Title: Phosphotransferase (GLK1), Candida albicans [Q59TZ8]

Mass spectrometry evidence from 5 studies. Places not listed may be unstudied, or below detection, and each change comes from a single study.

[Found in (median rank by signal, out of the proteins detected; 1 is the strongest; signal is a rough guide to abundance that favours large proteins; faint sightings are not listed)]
• cultured cells  rank 220 of 3600 (3 studies, 140 to 520)
• bone marrow-derived macrophages (Mus musculus with Candida albicans)  rank 730 of 9300 (1 study)

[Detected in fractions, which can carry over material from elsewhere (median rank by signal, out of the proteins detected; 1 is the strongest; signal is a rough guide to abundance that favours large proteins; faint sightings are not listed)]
• biofilm, extracellular vesicles  rank 92 of 400 (1 study)

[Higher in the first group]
• gid5 deletion vs wild type [Candida albicans cells]: 1.8× (n=3)

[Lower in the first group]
• Spider medium vs YNB minimal medium [Candida albicans SC5314 cells]: 1.9× (n=4)